**Plscr2 Phospholipid scramblase 2, Mus musculus**

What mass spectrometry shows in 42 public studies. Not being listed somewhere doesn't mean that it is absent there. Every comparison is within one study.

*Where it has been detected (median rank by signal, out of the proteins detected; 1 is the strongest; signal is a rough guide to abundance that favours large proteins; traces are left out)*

glomerulus | #790 of 4000 (3 studies, 230 to 1500)
urine | #870 of 2000 (1 study)
mesangial cells | #1300 of 3500 (1 study)
glomerular endothelial cells | #1700 of 4000 (1 study)
kidney tubules | #2100 of 6100 (2 studies, 2100 to 2200)
podocytes | #1600 of 3500 (1 study)
kidney | #2200 of 5200 (13 studies, middle half 1700 to 2600)
kidney glomerulus | #3400 of 8800 (1 study)
lung | #3700 of 8500 (4 studies, 2500 to 5600)
LM3 cells | #3500 of 5800 (1 study)
liver | #4000 of 6700 (6 studies, 2200 to 5000)
fibroblasts | #4600 of 7900 (1 study)
NIH-3T3 cells | #4600 of 6800 (1 study)
pancreatic cancer cells | #4800 of 7100 (1 study)
thalamus | #6100 of 8800 (1 study)

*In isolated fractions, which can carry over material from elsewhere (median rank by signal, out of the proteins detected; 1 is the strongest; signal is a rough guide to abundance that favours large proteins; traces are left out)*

brain microvessels, microvascular fragments | #1800 of 9100 (1 study)

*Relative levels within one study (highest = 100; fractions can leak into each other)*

kidney 100, liver 19, brain 13
fractions of 4T1 cells: motile vesicles 100, small extracellular vesicles 59, 2800 g pellet 16, blebbisomes 14, down to large extracellular vesicles 13

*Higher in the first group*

kidney of C57BL/6J mice; 4 weeks vs 1 week of age: 2.6-fold (n=10)
livers of adult female mice after 24 h fasting; hepatocyte Tsc1 knockout vs wild type: 1.3-fold (n=4)
liver of male C57BL/6J mice; cold (5 °C) vs thermoneutral (30 °C), 3 weeks: 2-fold (n=8)

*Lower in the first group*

mouse kidney medullary (KM) cells; ethanol vs untreated, in Bbs4 knockout cells: quantified only in Bbs4 KO untreated (n=3)
lung of adult C57BL/6J mice; bleomycin (21 days) vs PBS, in wild type: 1.5-fold (n=3)

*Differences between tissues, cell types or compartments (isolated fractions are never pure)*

extracellular vesicles from mouse 4T1 breast cancer cells; MoVes vs small EVs: 1.9-fold higher (n=3)
extracellular vesicles from mouse 4T1 breast cancer cells; MoVes vs large EVs: 6.4-fold higher (n=3)
Mus musculus; kidney vs brain: 7.4-fold higher (n=2)
Mus musculus nuclear extract; kidney vs liver, ZT10: quantified only in Kidney ZT10 (n=3)